**Proteins co-purifying with HA-tagged Gid7 from glucose-grown baker's yeast**

In the yeast GID E3 ligase, Gid7 is a WD40-repeat subunit thought to join the core complex into larger assemblies, and its human counterparts are the WDR26 and muskelin (MKLN1) subunits of the CTLH complex. HA-tagged Gid7 was pulled down with anti-HA from Saccharomyces cerevisiae grown on glucose and compared with the same pull-down from untagged cells.

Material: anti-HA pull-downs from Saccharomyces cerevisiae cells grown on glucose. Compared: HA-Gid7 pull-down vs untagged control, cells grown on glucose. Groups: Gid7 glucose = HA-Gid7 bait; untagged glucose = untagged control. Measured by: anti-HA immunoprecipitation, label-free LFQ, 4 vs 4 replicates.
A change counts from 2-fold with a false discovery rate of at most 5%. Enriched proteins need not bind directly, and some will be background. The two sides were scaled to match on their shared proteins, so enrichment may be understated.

Of 202 proteins tested, 8 were enriched.

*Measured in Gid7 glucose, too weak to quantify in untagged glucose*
• GID7, GID complex subunit 7	4/4 replicates
• VID30, GID complex subunit 1	4/4 replicates
• GID8, GID complex subunit 8	4/4 replicates
• VID28, GID complex subunit 5	4/4 replicates
• FYV10, GID complex subunit 9	4/4 replicates
• RMD5, E3 ubiquitin-protein ligase RMD5	4/4 replicates
• VID24, GID complex substrate-recognition subunit 4	4/4 replicates
• GID12, GID complex associated protein 12	4/4 replicates

Besides the Gid7 bait itself, the enriched proteins are the other GID components: Gid1 (Vid30), Gid5 (Vid28), Gid8, Rmd5, Gid9 (Fyv10), the substrate receptor Gid4 (Vid24) and Gid12. This fits Gid7 being integrated into the full ligase when cells grow on glucose.